# Trypanosoma cruzi Tc00.1047053506401.90 Centrin, putative

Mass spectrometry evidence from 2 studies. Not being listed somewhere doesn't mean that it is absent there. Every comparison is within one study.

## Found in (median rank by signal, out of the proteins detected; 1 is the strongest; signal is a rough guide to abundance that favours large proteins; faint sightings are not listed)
* cultured cells | rank 640 of 1900 (1 study)
* amastigotes | rank 1200 of 4700 (1 study)
* trypomastigotes | rank 1100 of 3400 (1 study)
* epimastigotes | rank 2400 of 7500 (1 study)